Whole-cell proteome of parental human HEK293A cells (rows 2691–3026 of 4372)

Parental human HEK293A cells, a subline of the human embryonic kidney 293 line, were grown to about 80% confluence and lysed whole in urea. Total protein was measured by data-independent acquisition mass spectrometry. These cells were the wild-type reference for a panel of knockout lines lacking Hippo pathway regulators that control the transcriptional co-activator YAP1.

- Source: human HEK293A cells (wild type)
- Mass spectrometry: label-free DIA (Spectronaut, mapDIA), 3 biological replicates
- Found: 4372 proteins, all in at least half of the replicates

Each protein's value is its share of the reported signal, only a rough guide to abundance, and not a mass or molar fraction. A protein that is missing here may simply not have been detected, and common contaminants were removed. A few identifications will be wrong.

GLDC (Glycine dehydrogenase (decarboxylating), mitochondrial): 46 ppm; SOAT1 (Sterol O-acyltransferase 1): 46 ppm; LRP1 (Prolow-density lipoprotein receptor-related protein 1): 46 ppm; NRF1 (Nuclear respiratory factor 1): 46 ppm; EDRF1 (Erythroid differentiation-related factor 1): 46 ppm; NT5DC3 (5'-nucleotidase domain-containing protein 3): 46 ppm; RNF2 (E3 ubiquitin-protein ligase RING2): 46 ppm; RAP1GDS1 (Rap1 GTPase-GDP dissociation stimulator 1): 46 ppm; VAMP3 (Vesicle-associated membrane protein 3): 46 ppm; GLRX (Glutaredoxin-1): 46 ppm; RPRD2 (Regulation of nuclear pre-mRNA domain-containing protein 2): 46 ppm.
UBXN6 (UBX domain-containing protein 6): 46 ppm; GBF1 (Golgi-specific brefeldin A-resistance guanine nucleotide exchange factor 1): 46 ppm; CCNH (Cyclin-H): 46 ppm; CDH2 (Cadherin-2): 46 ppm; TCP11L1 (T-complex protein 11-like protein 1): 46 ppm; LSS (Lanosterol synthase): 46 ppm; SNF8 (Vacuolar-sorting protein SNF8): 46 ppm; RMI2 (RecQ-mediated genome instability protein 2): 46 ppm; GFM2 (Ribosome-releasing factor 2, mitochondrial): 46 ppm; GINS3 (DNA replication complex GINS protein PSF3): 46 ppm; NDE1 (Nuclear distribution protein nudE homolog 1): 46 ppm.
NUB1 (NEDD8 ultimate buster 1): 46 ppm; UNC119B (Protein unc-119 homolog B): 46 ppm; ERG28 (Ergosterol biosynthetic protein 28 homolog): 46 ppm; RBM42 (RNA-binding protein 42): 46 ppm; PIR (Pirin): 46 ppm; FASTKD5 (FAST kinase domain-containing protein 5, mitochondrial): 45 ppm; EMC10 (ER membrane protein complex subunit 10): 45 ppm; SMARCA5 (SWI/SNF-related matrix-associated actin-dependent regulator of chromatin subfamily A member 5): 45 ppm; MIA3 (Transport and Golgi organization protein 1 homolog): 45 ppm; KIFC1 (Kinesin-like protein KIFC1): 45 ppm; PEX11B (Peroxisomal membrane protein 11B): 45 ppm.
GOSR2 (Golgi SNAP receptor complex member 2): 45 ppm; EMC4 (ER membrane protein complex subunit 4): 45 ppm; PTPRF (Receptor-type tyrosine-protein phosphatase F): 45 ppm; LEMD2 (LEM domain-containing protein 2): 45 ppm; IGF1R (Insulin-like growth factor 1 receptor): 45 ppm; ARHGEF7 (Rho guanine nucleotide exchange factor 7): 45 ppm; LSM7 (U6 snRNA-associated Sm-like protein LSm7): 45 ppm; AKAP1 (A-kinase anchor protein 1, mitochondrial): 45 ppm; VPS33A (Vacuolar protein sorting-associated protein 33A): 45 ppm; NMT2 (Glycylpeptide N-tetradecanoyltransferase 2): 45 ppm; C8orf82 (UPF0598 protein C8orf82): 45 ppm.
HAX1 (HCLS1-associated protein X-1): 45 ppm; PIP4K2C (Phosphatidylinositol 5-phosphate 4-kinase type-2 gamma): 45 ppm; GSTM2 (Glutathione S-transferase Mu 2): 45 ppm; MTOR (Serine/threonine-protein kinase mTOR): 44 ppm; MAD1L1 (Mitotic spindle assembly checkpoint protein MAD1): 44 ppm; INTS14 (Integrator complex subunit 14): 44 ppm; GLMN (Glomulin): 44 ppm; STK38 (Serine/threonine-protein kinase 38): 44 ppm; CDKN2C (Cyclin-dependent kinase 4 inhibitor C): 44 ppm; LXN (Latexin): 44 ppm; RASA1 (Ras GTPase-activating protein 1): 44 ppm.
NR3C1 (Glucocorticoid receptor): 44 ppm; GNAI3 (Guanine nucleotide-binding protein G(i) subunit alpha-3): 44 ppm; SUGP1 (SURP and G-patch domain-containing protein 1): 44 ppm; SERPINB9 (Serpin B9): 44 ppm; LTN1 (E3 ubiquitin-protein ligase listerin): 44 ppm; MPP1 (55 kDa erythrocyte membrane protein): 44 ppm; IRF2BPL (Probable E3 ubiquitin-protein ligase IRF2BPL): 44 ppm; L2HGDH (L-2-hydroxyglutarate dehydrogenase, mitochondrial): 44 ppm; UQCC2 (Ubiquinol-cytochrome c reductase complex assembly factor 2): 44 ppm; AAR2 (Protein AAR2 homolog): 44 ppm; ACSS3 (Acyl-CoA synthetase short-chain family member 3, mitochondrial): 44 ppm.
SARS2 (Serine--tRNA ligase, mitochondrial): 44 ppm; EMC7 (Endoplasmic reticulum membrane protein complex subunit 7): 44 ppm; SEC24A (Protein transport protein Sec24A): 44 ppm; NOL6 (Nucleolar protein 6): 44 ppm; MAP3K7 (Mitogen-activated protein kinase kinase kinase 7): 44 ppm; QPRT (Nicotinate-nucleotide pyrophosphorylase [carboxylating]): 44 ppm; DOCK7 (Dedicator of cytokinesis protein 7): 44 ppm; LIG3 (DNA ligase 3): 44 ppm; ALDOC (Fructose-bisphosphate aldolase C): 43 ppm; TRUB2 (Pseudouridylate synthase TRUB2, mitochondrial): 43 ppm; DLG1 (Disks large homolog 1): 43 ppm.
VPS33B (Vacuolar protein sorting-associated protein 33B): 43 ppm; CDKN2AIP (CDKN2A-interacting protein): 43 ppm; ORC3 (Origin recognition complex subunit 3): 43 ppm; HEATR6 (HEAT repeat-containing protein 6): 43 ppm; SPC25 (Kinetochore protein Spc25): 43 ppm; PAXBP1 (PAX3- and PAX7-binding protein 1): 43 ppm; RAB3GAP1 (Rab3 GTPase-activating protein catalytic subunit): 43 ppm; HDAC6 (Protein deacetylase HDAC6): 43 ppm; BOP1 (Ribosome biogenesis protein BOP1): 43 ppm; DDX52 (Probable ATP-dependent RNA helicase DDX52): 43 ppm; PSMD14 (26S proteasome non-ATPase regulatory subunit 14): 43 ppm.
MLLT1 (Protein ENL): 43 ppm; PTDSS2 (Phosphatidylserine synthase 2): 43 ppm; EPB41 (Protein 4.1): 43 ppm; ALKBH3 (Alpha-ketoglutarate-dependent dioxygenase alkB homolog 3): 43 ppm; ELMOD2 (ELMO domain-containing protein 2): 43 ppm; POLR1F (DNA-directed RNA polymerase I subunit RPA43): 43 ppm; WDR6 (tRNA (34-2'-O)-methyltransferase regulator WDR6): 43 ppm; GOLGA2 (Golgin subfamily A member 2): 43 ppm; DUSP12 (Dual specificity protein phosphatase 12): 43 ppm; ENY2 (Transcription and mRNA export factor ENY2): 43 ppm; MDN1 (Midasin): 43 ppm.
ASAH1 (Acid ceramidase): 43 ppm; IBA57 (Iron-sulfur cluster assembly factor IBA57, mitochondrial): 43 ppm; THOC6 (THO complex subunit 6): 43 ppm; TRA2A (Transformer-2 protein homolog alpha): 43 ppm; PICALM (Phosphatidylinositol-binding clathrin assembly protein): 43 ppm; NDUFAF7 (Protein arginine methyltransferase NDUFAF7, mitochondrial): 43 ppm; PTRH2 (Peptidyl-tRNA hydrolase 2, mitochondrial): 42 ppm; STAT3 (Signal transducer and activator of transcription 3): 42 ppm; MIEF1 (Mitochondrial ribosome and complex I assembly factor AltMIEF1): 42 ppm; SOD2 (Superoxide dismutase [Mn], mitochondrial): 42 ppm; CMSS1 (Protein CMSS1): 42 ppm.
SLC37A4 (Glucose-6-phosphate exchanger SLC37A4): 42 ppm; WDR36 (WD repeat-containing protein 36): 42 ppm; UBL5 (Ubiquitin-like protein 5): 42 ppm; ASPH (Aspartyl/asparaginyl beta-hydroxylase): 42 ppm; TP53RK (EKC/KEOPS complex subunit TP53RK): 42 ppm; QNG1 (Queuosine 5'-phosphate N-glycosylase/hydrolase): 42 ppm; RHOT2 (Mitochondrial Rho GTPase 2): 42 ppm; SPAST (Spastin): 42 ppm; BPNT2 (Golgi-resident adenosine 3',5'-bisphosphate 3'-phosphatase): 42 ppm; YLPM1 (YLP motif-containing protein 1): 42 ppm; RMDN1 (Regulator of microtubule dynamics protein 1): 42 ppm.
DCUN1D1 (DCN1-like protein 1): 42 ppm; SLC2A1 (Solute carrier family 2, facilitated glucose transporter member 1): 42 ppm; MRPS17 (Small ribosomal subunit protein uS17m): 42 ppm; TTC4 (Tetratricopeptide repeat protein 4): 42 ppm; SLC33A1 (Acetyl-coenzyme A transporter 1): 42 ppm; COG5 (Conserved oligomeric Golgi complex subunit 5): 42 ppm; SCARB1 (Scavenger receptor class B member 1): 42 ppm; CRLF3 (Cytokine receptor-like factor 3): 42 ppm; POGLUT3 (Protein O-glucosyltransferase 3): 42 ppm; IQCB1 (IQ calmodulin-binding motif-containing protein 1): 42 ppm; TMEM259 (Membralin): 42 ppm.
ALG6 (Dolichyl pyrophosphate Man9GlcNAc2 alpha-1,3-glucosyltransferase): 42 ppm; FN3K (Fructosamine-3-kinase): 41 ppm; DDX24 (ATP-dependent RNA helicase DDX24): 41 ppm; THOC2 (THO complex subunit 2): 41 ppm; SORT1 (Sortilin): 41 ppm; DLGAP5 (Disks large-associated protein 5): 41 ppm; SETD3 (Actin-histidine N-methyltransferase): 41 ppm; SLC27A4 (Long-chain fatty acid transport protein 4): 41 ppm; POLR2G (DNA-directed RNA polymerase II subunit RPB7): 41 ppm; PSMG2 (Proteasome assembly chaperone 2): 41 ppm; CAMSAP3 (Calmodulin-regulated spectrin-associated protein 3): 41 ppm.
NDUFB4 (NADH dehydrogenase [ubiquinone] 1 beta subcomplex subunit 4): 41 ppm; EML3 (Echinoderm microtubule-associated protein-like 3): 41 ppm; NF1 (Neurofibromin): 41 ppm; NDUFB1 (NADH dehydrogenase [ubiquinone] 1 beta subcomplex subunit 1): 41 ppm; ERAL1 (GTPase Era, mitochondrial): 41 ppm; POLR1E (DNA-directed RNA polymerase I subunit RPA49): 41 ppm; OSBPL3 (Oxysterol-binding protein-related protein 3): 41 ppm; MED16 (Mediator of RNA polymerase II transcription subunit 16): 41 ppm; GCLC (Glutamate--cysteine ligase catalytic subunit): 41 ppm; SRXN1 (Sulfiredoxin-1): 41 ppm; AGAP3 (Arf-GAP with GTPase, ANK repeat and PH domain-containing protein 3): 41 ppm.
HPS6 (BLOC-2 complex member HPS6): 41 ppm; RETSAT (All-trans-retinol 13,14-reductase): 41 ppm; SSU72 (RNA polymerase II subunit A C-terminal domain phosphatase SSU72): 41 ppm; TIMELESS (Protein timeless homolog): 41 ppm; BRI3BP (BRI3-binding protein): 41 ppm; PPCS (Phosphopantothenate--cysteine ligase): 41 ppm; NOP9 (Nucleolar protein 9): 40 ppm; HK2 (Hexokinase-2): 40 ppm; C9orf78 (Splicing factor C9orf78): 40 ppm; DERL2 (Derlin-2): 40 ppm; STXBP3 (Syntaxin-binding protein 3): 40 ppm.
STX6 (Syntaxin-6): 40 ppm; TRAFD1 (TRAF-type zinc finger domain-containing protein 1): 40 ppm; DCTN3 (Dynactin subunit 3): 40 ppm; TIAL1 (Nucleolysin TIAR): 40 ppm; DIDO1 (Death-inducer obliterator 1): 40 ppm; NELFE (Negative elongation factor E): 40 ppm; MRM3 (rRNA methyltransferase 3, mitochondrial): 40 ppm; LRRC57 (Leucine-rich repeat-containing protein 57): 40 ppm; POMGNT2 (Protein O-linked-mannose beta-1,4-N-acetylglucosaminyltransferase 2): 40 ppm; CWC15 (Spliceosome-associated protein CWC15 homolog): 40 ppm; LPP (Lipoma-preferred partner): 40 ppm.
DLG3 (Disks large homolog 3): 40 ppm; PHF23 (PHD finger protein 23): 40 ppm; XPO6 (Exportin-6): 40 ppm; DVL3 (Segment polarity protein dishevelled homolog DVL-3): 40 ppm; CDC42BPB (Serine/threonine-protein kinase MRCK beta): 40 ppm; YRDC (Threonylcarbamoyl-AMP synthase): 40 ppm; TBC1D4 (TBC1 domain family member 4): 40 ppm; ICMT (Protein-S-isoprenylcysteine O-methyltransferase): 40 ppm; EPHA2 (Ephrin type-A receptor 2): 40 ppm; TOR1B (Torsin-1B): 40 ppm; EMC8 (ER membrane protein complex subunit 8): 40 ppm.
CEP43 (Centrosomal protein 43): 40 ppm; SLC30A7 (Zinc transporter 7): 40 ppm; ETHE1 (Persulfide dioxygenase ETHE1, mitochondrial): 40 ppm; UBR5 (E3 ubiquitin-protein ligase UBR5): 40 ppm; PDPR (Pyruvate dehydrogenase phosphatase regulatory subunit, mitochondrial): 40 ppm; IRS2 (Insulin receptor substrate 2): 39 ppm; PCM1 (Pericentriolar material 1 protein): 39 ppm; ALG8 (Dolichyl pyrophosphate Glc1Man9GlcNAc2 alpha-1,3-glucosyltransferase): 39 ppm; HDDC3 (Guanosine-3',5'-bis(diphosphate) 3'-pyrophosphohydrolase MESH1): 39 ppm; EXOC2 (Exocyst complex component 2): 39 ppm; TOM1 (Target of Myb1 membrane trafficking protein): 39 ppm.
TARS3 (Threonine--tRNA ligase 2, cytoplasmic): 39 ppm; TRIP12 (E3 ubiquitin-protein ligase TRIP12): 39 ppm; RRAS (Ras-related protein R-Ras): 39 ppm, seen in 2 of 3; TRIM21 (E3 ubiquitin-protein ligase TRIM21): 39 ppm; BCL2L13 (Bcl-2-like protein 13): 39 ppm; RGS10 (Regulator of G-protein signaling 10): 39 ppm; GOLM2 (Protein GOLM2): 39 ppm; RPRD1A (Regulation of nuclear pre-mRNA domain-containing protein 1A): 39 ppm; EGFR (Epidermal growth factor receptor): 39 ppm; ERCC4 (DNA repair endonuclease XPF): 39 ppm; PEX16 (Peroxisomal membrane protein PEX16): 39 ppm.
OCRL (Inositol polyphosphate 5-phosphatase OCRL): 39 ppm; AKAP8L (A-kinase anchor protein 8-like): 39 ppm; STOM (Stomatin): 39 ppm; VPS26B (Vacuolar protein sorting-associated protein 26B): 39 ppm; AGFG1 (Arf-GAP domain and FG repeat-containing protein 1): 39 ppm; RIOX2 (Ribosomal oxygenase 2): 39 ppm; PANK4 (4'-phosphopantetheine phosphatase): 38 ppm; THUMPD3 (tRNA (guanine(6)-N(2))-methyltransferase THUMP3): 38 ppm; SPTY2D1 (Protein SPT2 homolog): 38 ppm; SLC1A4 (Neutral amino acid transporter A): 38 ppm; THOC1 (THO complex subunit 1): 38 ppm.
DCTN6 (Dynactin subunit 6): 38 ppm; SQSTM1 (Sequestosome-1): 38 ppm; DPH2 (2-(3-amino-3-carboxypropyl)histidine synthase subunit 2): 38 ppm; MORF4L2 (Mortality factor 4-like protein 2): 38 ppm; RCL1 (RNA 3'-terminal phosphate cyclase-like protein): 38 ppm; SFXN3 (Sideroflexin-3): 38 ppm; ATPAF2 (ATP synthase mitochondrial F1 complex assembly factor 2): 38 ppm; COG3 (Conserved oligomeric Golgi complex subunit 3): 38 ppm; RABEP1 (Rab GTPase-binding effector protein 1): 38 ppm; SCPEP1 (Retinoid-inducible serine carboxypeptidase): 38 ppm; MSH3 (DNA mismatch repair protein Msh3): 38 ppm.
PATL1 (Protein PAT1 homolog 1): 38 ppm; MED17 (Mediator of RNA polymerase II transcription subunit 17): 38 ppm; CUL4A (Cullin-4A): 38 ppm; QPCTL (Glutaminyl-peptide cyclotransferase-like protein): 38 ppm; COMMD7 (COMM domain-containing protein 7): 38 ppm; MECR (Enoyl-[acyl-carrier-protein] reductase, mitochondrial): 38 ppm; CCDC93 (Coiled-coil domain-containing protein 93): 38 ppm; SPRYD7 (SPRY domain-containing protein 7): 38 ppm; REXO2 (Oligoribonuclease, mitochondrial): 38 ppm; INTS3 (Integrator complex subunit 3): 38 ppm; MEAK7 (MTOR-associated protein MEAK7): 38 ppm.
SF3B5 (Splicing factor 3B subunit 5): 38 ppm; RANBP9 (Ran-binding protein 9): 38 ppm; ADA (Adenosine deaminase): 38 ppm; MAPK14 (Mitogen-activated protein kinase 14): 38 ppm; MED14 (Mediator of RNA polymerase II transcription subunit 14): 37 ppm; GTF2E1 (General transcription factor IIE subunit 1): 37 ppm; HMGCL (Hydroxymethylglutaryl-CoA lyase, mitochondrial): 37 ppm; MSTO1 (Protein misato homolog 1): 37 ppm; TXNDC9 (Thioredoxin domain-containing protein 9): 37 ppm; NOM1 (Nucleolar MIF4G domain-containing protein 1): 37 ppm; RAB12 (Ras-related protein Rab-12): 37 ppm.
SLC12A4 (Solute carrier family 12 member 4): 37 ppm; ARL8A (ADP-ribosylation factor-like protein 8A): 37 ppm; H1-6 (Histone H1t): 37 ppm; PJA2 (E3 ubiquitin-protein ligase Praja-2): 37 ppm; RAD51C (DNA repair protein RAD51 homolog 3): 37 ppm; HSDL1 (Inactive hydroxysteroid dehydrogenase-like protein 1): 37 ppm; MRPS14 (Small ribosomal subunit protein uS14m): 37 ppm; MRPL12 (Large ribosomal subunit protein bL12m): 37 ppm; KPNA4 (Importin subunit alpha-3): 37 ppm; VPS18 (Vacuolar protein sorting-associated protein 18 homolog): 37 ppm; PTPN23 (Tyrosine-protein phosphatase non-receptor type 23): 37 ppm.
CUL1 (Cullin-1): 37 ppm; CUSTOS (Protein CUSTOS): 37 ppm; QTRT2 (Queuine tRNA-ribosyltransferase accessory subunit 2): 37 ppm; ANK3 (Ankyrin-3): 37 ppm; PPM1A (Protein phosphatase 1A): 37 ppm; HIP1R (Huntingtin-interacting protein 1-related protein): 37 ppm; PCYT2 (Ethanolamine-phosphate cytidylyltransferase): 36 ppm; TAF12 (Transcription initiation factor TFIID subunit 12): 36 ppm; ORC2 (Origin recognition complex subunit 2): 36 ppm; NDUFA6 (NADH dehydrogenase [ubiquinone] 1 alpha subcomplex subunit 6): 36 ppm; EARS2 (Nondiscriminating glutamyl-tRNA synthetase EARS2, mitochondrial): 36 ppm.
TMEM87A (Transmembrane protein 87A): 36 ppm; ATL3 (Atlastin-3): 36 ppm; VKORC1L1 (Vitamin K epoxide reductase complex subunit 1-like protein 1): 36 ppm; ANKS1A (Ankyrin repeat and SAM domain-containing protein 1A): 36 ppm; SMARCAD1 (SWI/SNF-related matrix-associated actin-dependent regulator of chromatin subfamily A containing DEAD/H box 1): 36 ppm; PUM2 (Pumilio homolog 2): 36 ppm; UBE2G1 (Ubiquitin-conjugating enzyme E2 G1): 36 ppm; CASP7 (Caspase-7): 36 ppm; H1-0 (Histone H1.0): 36 ppm; LYRM2 (LYR motif-containing protein 2): 36 ppm; INTS11 (Integrator complex subunit 11): 36 ppm.
NUDT15 (Nucleotide triphosphate diphosphatase NUDT15): 36 ppm; RNF214 (RING finger protein 214): 36 ppm; CAMSAP1 (Calmodulin-regulated spectrin-associated protein 1): 36 ppm; PKP2 (Plakophilin-2): 36 ppm; TXLNG (Gamma-taxilin): 36 ppm; DIAPH2 (Protein diaphanous homolog 2): 36 ppm; VTI1B (Vesicle transport through interaction with t-SNAREs homolog 1B): 36 ppm; G6PC3 (Glucose-6-phosphatase 3): 36 ppm; TMEM214 (Transmembrane protein 214): 35 ppm; SH3KBP1 (SH3 domain-containing kinase-binding protein 1): 35 ppm; ABL2 (Tyrosine-protein kinase ABL2): 35 ppm.
BIRC6 (Dual E2 ubiquitin-conjugating enzyme/E3 ubiquitin-protein ligase BIRC6): 35 ppm; DAXX (Death domain-associated protein 6): 35 ppm; RPUSD2 (Pseudouridylate synthase RPUSD2): 35 ppm; MRPS2 (Small ribosomal subunit protein uS2m): 35 ppm; PPM1B (Protein phosphatase 1B): 35 ppm; NDC1 (Nucleoporin NDC1): 35 ppm; PSMG3 (Proteasome assembly chaperone 3): 35 ppm; ABCF3 (ATP-binding cassette sub-family F member 3): 35 ppm; GEMIN2 (Gem-associated protein 2): 35 ppm; FAM50A (Protein FAM50A): 35 ppm; AKT1S1 (Proline-rich AKT1 substrate 1): 35 ppm.
UBE2Q1 (Ubiquitin-conjugating enzyme E2 Q1): 35 ppm; DCTN5 (Dynactin subunit 5): 35 ppm; RNMT (mRNA cap guanine-N(7) methyltransferase): 35 ppm; SEPTIN3 (Neuronal-specific septin-3): 35 ppm; LSM14B (Protein LSM14 homolog B): 35 ppm; FBXL18 (F-box/LRR-repeat protein 18): 35 ppm; ARID2 (AT-rich interactive domain-containing protein 2): 35 ppm; NF2 (Merlin): 35 ppm; ROCK1 (Rho-associated protein kinase 1): 35 ppm; ERCC2 (General transcription and DNA repair factor IIH helicase subunit XPD): 35 ppm; WDFY1 (WD repeat and FYVE domain-containing protein 1): 35 ppm.
ARHGAP12 (Rho GTPase-activating protein 12): 34 ppm; P3H3 (Prolyl 3-hydroxylase 3): 34 ppm; FHOD1 (FH1/FH2 domain-containing protein 1): 34 ppm; BLM (RecQ-like DNA helicase BLM): 34 ppm; RIOK2 (Serine/threonine-protein kinase RIO2): 34 ppm; NOC2L (Nucleolar complex protein 2 homolog): 34 ppm; CHMP4C (Charged multivesicular body protein 4c): 34 ppm; RHOT1 (Mitochondrial Rho GTPase 1): 34 ppm; GNE (Bifunctional UDP-N-acetylglucosamine 2-epimerase/N-acetylmannosamine kinase): 34 ppm; LSM2 (U6 snRNA-associated Sm-like protein LSm2): 34 ppm; RRM2B (Ribonucleoside-diphosphate reductase subunit M2 B): 34 ppm.
SUN2 (SUN domain-containing protein 2): 34 ppm; PLBD2 (Putative phospholipase B-like 2): 34 ppm; JAGN1 (Protein jagunal homolog 1): 34 ppm; WDR54 (WD repeat-containing protein 54): 34 ppm; MBLAC2 (Acyl-coenzyme A thioesterase MBLAC2): 34 ppm; AFF4 (AF4/FMR2 family member 4): 34 ppm.